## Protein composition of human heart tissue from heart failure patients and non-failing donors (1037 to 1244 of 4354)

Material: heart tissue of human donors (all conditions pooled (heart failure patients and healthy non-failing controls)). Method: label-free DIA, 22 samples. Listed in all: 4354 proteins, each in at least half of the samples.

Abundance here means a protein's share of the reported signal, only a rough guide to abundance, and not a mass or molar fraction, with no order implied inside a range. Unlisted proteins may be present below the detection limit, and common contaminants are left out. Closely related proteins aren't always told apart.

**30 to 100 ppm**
- A0A0J9YY99 Ig-like domain-containing protein
- A0AAG2TVE0 Ig-like domain-containing protein
- ABI3BP Target of Nesh-SH3
- ACAD9 Complex I assembly factor ACAD9, mitochondrial
- ALDH3A2 Aldehyde dehydrogenase family 3 member A2
- ANK3 Ankyrin-3
- AP2S1 AP-2 complex subunit sigma
- APMAP Adipocyte plasma membrane-associated protein
- APOE Apolipoprotein E
- APPL1 DCC-interacting protein 13-alpha
- APRT Adenine phosphoribosyltransferase
- ARL3 ADP-ribosylation factor-like protein 3
- ARPC1B Actin-related protein 2/3 complex subunit 1B
- ARPC3 Actin-related protein 2/3 complex subunit 3
- ATAD3A ATPase family AAA domain-containing protein 3A
- ATIC Bifunctional purine biosynthesis protein ATIC
- ATP5PF ATP synthase peripheral stalk subunit F6, mitochondrial
- BCKDK Branched-chain alpha-ketoacid dehydrogenase kinase
- BLVRA Biliverdin reductase A
- C7 Complement component C7
- CAP1 Adenylyl cyclase-associated protein 1
- CAPNS1 Calpain small subunit 1
- CAST Calpastatin
- CAVIN3 Caveolae-associated protein 3
- CCDC141 Coiled-coil domain-containing protein 141
- CD44 CD44 antigen
- CD55 Complement decay-accelerating factor
- CDC37 Hsp90 co-chaperone Cdc37
- CFHR1 Complement factor H-related protein 1
- CHCHD6 MICOS complex subunit MIC25
- CHCHD7 Coiled-coil-helix-coiled-coil-helix domain-containing protein 7
- CHMP4B Charged multivesicular body protein 4b
- CISD2 CDGSH iron-sulfur domain-containing protein 2
- CKAP4 Cytoskeleton-associated protein 4
- CLIC5 Chloride intracellular channel protein 5
- COA3 Cytochrome c oxidase assembly factor 3 homolog, mitochondrial
- COL5A1 Collagen alpha-1(V) chain
- COL5A3 Collagen alpha-3(V) chain
- COPA Coatomer subunit alpha
- CPNE5 Copine-5
- CPPED1 Serine/threonine-protein phosphatase CPPED1
- CPT1A Carnitine O-palmitoyltransferase 1, liver isoform
- CRKL Crk-like protein
- CSNK2A1 Casein kinase II subunit alpha
- CTTN Src substrate cortactin
- CUL4A Cullin-4A
- CYB5A Cytochrome b5
- CZIB CXXC motif containing zinc binding protein
- DDOST Dolichyl-diphosphooligosaccharide--protein glycosyltransferase 48 kDa subunit
- DNAJA2 DnaJ homolog subfamily A member 2
- DNAJC19 Mitochondrial import inner membrane translocase subunit TIM14
- DNM2 Dynamin-2
- DNPEP Aspartyl aminopeptidase
- DNPH1 5-hydroxymethyl-dUMP N-hydrolase
- DSC2 Desmocollin-2
- ECHDC2 Enoyl-CoA hydratase domain-containing protein 2, mitochondrial
- ECHDC3 Enoyl-CoA hydratase domain-containing protein 3, mitochondrial
- EEF1B2 Elongation factor 1-beta
- EIF3A Eukaryotic translation initiation factor 3 subunit A
- EIF4B Eukaryotic translation initiation factor 4B
- EIF5 Eukaryotic translation initiation factor 5
- ELOC Elongin-C
- EMD Emerin
- EMILIN1 EMILIN-1
- EML2 Echinoderm microtubule-associated protein-like 2
- EPRS1 Bifunctional glutamate/proline--tRNA ligase
- FAH Fumarylacetoacetase
- FAHD1 Oxaloacetate tautomerase FAHD1, mitochondrial
- FARSB Phenylalanine--tRNA ligase beta subunit
- FBLN1 Fibulin-1
- FMC1 Protein FMC1 homolog
- FXR2 RNA-binding protein FXR2
- G3BP1 Ras GTPase-activating protein-binding protein 1
- GART Trifunctional purine biosynthetic protein adenosine-3
- GCSH Glycine cleavage system H protein, mitochondrial
- GFM1 Elongation factor G, mitochondrial
- GLOD4 Glyoxalase domain-containing protein 4
- GM2A Ganglioside GM2 activator
- GPC1 Glypican-1
- H1-5 Histone H1.5
- HARS1 Histidine--tRNA ligase, cytoplasmic
- HDGF Hepatoma-derived growth factor
- HDHD5 Haloacid dehalogenase-like hydrolase domain-containing 5
- HMOX2 Heme oxygenase 2
- HNRNPA1 Heterogeneous nuclear ribonucleoprotein A1
- HNRNPDL Heterogeneous nuclear ribonucleoprotein D-like
- HNRNPF Heterogeneous nuclear ribonucleoprotein F
- HNRNPL Heterogeneous nuclear ribonucleoprotein L
- HP1BP3 Heterochromatin protein 1-binding protein 3
- HSPA4 Heat shock 70 kDa protein 4
- IAH1 Isoamyl acetate-hydrolyzing esterase 1 homolog
- IGFBP7 Insulin-like growth factor-binding protein 7
- IGHG4 Immunoglobulin heavy constant gamma 4
- IGHM Immunoglobulin heavy constant mu
- IGHV1-69 Immunoglobulin heavy variable 1-69
- IGHV3-72 Immunoglobulin heavy variable 3-72
- IGHV3-74 Immunoglobulin heavy variable 3-74
- ILF3 Interleukin enhancer-binding factor 3
- JPH2 Junctophilin-2
- KIF5B Kinesin-1 heavy chain
- KNG1 Kininogen-1
- KPNB1 Importin subunit beta-1
- KRT8 Keratin, type II cytoskeletal 8
- LANCL2 LanC-like protein 2
- LASP1 LIM and SH3 domain protein 1
- LETM1 Mitochondrial proton/calcium exchanger protein
- LIMCH1 LIM and calponin homology domains-containing protein 1
- LTBP1 Latent-transforming growth factor beta-binding protein 1
- LYRM4 LYR motif-containing protein 4
- MAGT1 Dolichyl-diphosphooligosaccharide--protein glycosyltransferase subunit MAGT1
- MAP1LC3B2/MAP1LC3B Microtubule-associated protein 1 light chain 3 beta 2
- MAPK1 Mitogen-activated protein kinase 1
- MAT2A S-adenosylmethionine synthase isoform type-2
- MCAT Malonyl-CoA-acyl carrier protein transacylase, mitochondrial
- MCEE Methylmalonyl-CoA epimerase, mitochondrial
- MECR Enoyl-[acyl-carrier-protein] reductase, mitochondrial
- MLIP Muscular LMNA-interacting protein
- MMUT Methylmalonyl-CoA mutase, mitochondrial
- MPST 3-mercaptopyruvate sulfurtransferase
- MRPS26 Small ribosomal subunit protein mS26
- MT-ATP8 ATP synthase F(0) complex subunit 8
- MYADM Myeloid-associated differentiation marker
- MYH14 Myosin-14
- NARS1 Asparagine--tRNA ligase, cytoplasmic
- NDRG4 Protein NDRG4
- NDUFAF2 NADH dehydrogenase [ubiquinone] 1 alpha subcomplex assembly factor 2
- NDUFAF3 NADH dehydrogenase [ubiquinone] 1 alpha subcomplex assembly factor 3
- NIT2 Omega-amidase NIT2
- NONO Non-POU domain-containing octamer-binding protein
- NPTN Neuroplastin
- NUBPL Iron-sulfur cluster transfer protein NUBPL
- NUCB1 Nucleobindin-1
- OPA3 Optic atrophy 3 protein
- PABPC4 Polyadenylate-binding protein 4
- PALMD Palmdelphin
- PARP1 Poly [ADP-ribose] polymerase 1
- PCBD2 Pterin-4-alpha-carbinolamine dehydratase 2
- PDCD5 Programmed cell death protein 5
- PDCD6IP Programmed cell death 6-interacting protein
- PDP1 [Pyruvate dehydrogenase [acetyl-transferring]]-phosphatase 1, mitochondrial
- PDXP Chronophin
- PFDN6 Prefoldin subunit 6
- PFKFB2 6-phosphofructo-2-kinase/fructose-2,6-bisphosphatase 2
- PGP Glycerol-3-phosphate phosphatase
- PICALM Phosphatidylinositol-binding clathrin assembly protein
- PLP2 Proteolipid protein 2
- PMPCA Mitochondrial-processing peptidase subunit alpha
- PODXL Podocalyxin
- POPDC1 Popeye domain-containing protein 1
- PPA2 Inorganic pyrophosphatase 2, mitochondrial
- PPP1R12C Protein phosphatase 1 regulatory subunit 12C
- PREP Prolyl endopeptidase
- PRKAA2 5'-AMP-activated protein kinase catalytic subunit alpha-2
- PRKCSH Glucosidase 2 subunit beta
- PRXL2A Peroxiredoxin-like 2A
- PSMC4 26S proteasome regulatory subunit 6B
- PSMC5 26S proteasome regulatory subunit 8
- PSMD1 26S proteasome non-ATPase regulatory subunit 1
- PSMD2 26S proteasome non-ATPase regulatory subunit 2
- PSMD3 26S proteasome non-ATPase regulatory subunit 3
- PSMD4 26S proteasome non-ATPase regulatory subunit 4
- PSMD6 26S proteasome non-ATPase regulatory subunit 6
- PTCD3 Small ribosomal subunit protein mS39
- PTGFRN Prostaglandin F2 receptor negative regulator
- PTGR1 Prostaglandin reductase 1
- PTGR2 Prostaglandin reductase 2
- RAB10 Ras-related protein Rab-10
- RAB6A Ras-related protein Rab-6A
- RBMX RNA-binding motif protein, X chromosome
- RBP4 Retinol-binding protein 4
- RDH13 Retinol dehydrogenase 13
- RPL36AL Ribosomal protein eL42-like
- RPL9 Large ribosomal subunit protein uL6
- RPS21 Small ribosomal subunit protein eS21
- RPS24 Small ribosomal subunit protein eS24
- RPS27 Small ribosomal subunit protein eS27
- RTN2 Reticulon-2
- S100A6 Protein S100-A6
- SDHC Succinate dehydrogenase cytochrome b560 subunit, mitochondrial
- SERPINH1 Serpin H1
- SFXN1 Sideroflexin-1
- SHMT2 Serine hydroxymethyltransferase, mitochondrial
- SIRT5 NAD-dependent protein deacylase sirtuin-5, mitochondrial
- SLC2A4 Solute carrier family 2, facilitated glucose transporter member 4
- SLC44A2 Choline transporter-like protein 2
- SNRPD3 Small nuclear ribonucleoprotein Sm D3
- SNTB1 Beta-1-syntrophin
- SRSF6 Serine/arginine-rich splicing factor 6
- STRAP Serine-threonine kinase receptor-associated protein
- SVIL Supervillin
- THSD4 Thrombospondin type-1 domain-containing protein 4
- TNXB Tenascin-X
- TWF2 Twinfilin-2
- TXNDC5 Thioredoxin domain-containing protein 5
- UBE2D3 Ubiquitin-conjugating enzyme E2 D3
- UFD1 Ubiquitin recognition factor in ER-associated degradation protein 1
- UQCC3 Ubiquinol-cytochrome-c reductase complex assembly factor 3
- VPS26A Vacuolar protein sorting-associated protein 26A
- VPS29 Vacuolar protein sorting-associated protein 29
- VPS35 Vacuolar protein sorting-associated protein 35
- VWF von Willebrand factor
- WBP2 WW domain-binding protein 2
- XIRP2 Xin actin-binding repeat-containing protein 2
- XRCC5 X-ray repair cross-complementing protein 5
- XRCC6 X-ray repair cross-complementing protein 6
- YBX1 Y-box-binding protein 1
- YWHAH 14-3-3 protein eta
- YWHAQ 14-3-3 protein theta